CD3ζ complex in mouse OT-I CD8+ T cells after 300 s of G4 low-affinity ligand stimulation

OT-I CD8+ T cells from knock-in mice expressing One-Strep-tagged CD3ζ were briefly expanded. They were then stimulated for 5 minutes with 300 nM tetramers of H-2Kb carrying the weak agonist peptide G4 (SIIGFEKL). CD3ζ complexes were purified on Strep-Tactin and compared with the same procedure on untagged OT-I cells, so the list reflects binding to CD3ζ rather than a stimulation effect.

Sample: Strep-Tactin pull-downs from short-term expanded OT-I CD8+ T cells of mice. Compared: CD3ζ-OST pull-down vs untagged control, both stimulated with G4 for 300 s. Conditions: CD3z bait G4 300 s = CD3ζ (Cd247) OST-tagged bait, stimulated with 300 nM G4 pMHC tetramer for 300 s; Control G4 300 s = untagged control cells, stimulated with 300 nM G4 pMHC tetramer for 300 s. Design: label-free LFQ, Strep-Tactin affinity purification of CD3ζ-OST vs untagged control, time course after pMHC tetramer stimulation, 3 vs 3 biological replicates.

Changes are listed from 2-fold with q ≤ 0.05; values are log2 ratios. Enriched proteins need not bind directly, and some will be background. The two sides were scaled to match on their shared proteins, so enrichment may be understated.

Of 1568 proteins tested, 9 were enriched.

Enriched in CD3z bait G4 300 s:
gene,name,log2 ratio,same direction in
Trbv12-1,"T cell receptor beta, variable 12-1",+10.9,3/3
Cd247,T-cell surface glycoprotein CD3 zeta chain,+10.4,3/3
Cd3g,T-cell surface glycoprotein CD3 gamma chain,+8.6,3/3
Cd3e,T-cell surface glycoprotein CD3 epsilon chain,+8.4,3/3
Zap70,Tyrosine-protein kinase ZAP-70,+8.4,3/3
Trbc2,T-cell receptor beta-2 chain C region,+8.4,3/3
Trac,T-cell receptor alpha chain constant,+7.9,3/3
Cd3d,T-cell surface glycoprotein CD3 delta chain,+7.5,3/3
Trav14n-2,T cell receptor alpha variable 14D-2,+7.4,3/3

The enriched set includes the TCR–CD3 complex: both OT-I TCR chains (Vα2/Trav14 and Vβ5/Trbv12-1), the CD3 chains and ZAP-70.